CHLRE_03g146247v5, NADH dehydrogenase [ubiquinone] iron-sulfur protein 4, mitochondrial, Chlamydomonas reinhardtii

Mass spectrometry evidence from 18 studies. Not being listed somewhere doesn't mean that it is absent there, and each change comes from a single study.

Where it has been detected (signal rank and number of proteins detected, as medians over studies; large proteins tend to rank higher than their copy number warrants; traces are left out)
cultured cells  rank 600 of 2300 (15 studies, middle half 450 to 780)

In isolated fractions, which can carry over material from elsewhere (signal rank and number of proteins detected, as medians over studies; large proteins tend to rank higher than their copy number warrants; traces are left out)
cultured cells, mitochondria  rank 61 of 600 (1 study)
cultured cells, thylakoid membranes  rank 170 of 1300 (1 study)
cultured cells, membranes  rank 320 of 1800 (1 study)
cultured cells, thylakoids  rank 570 of 2200 (1 study)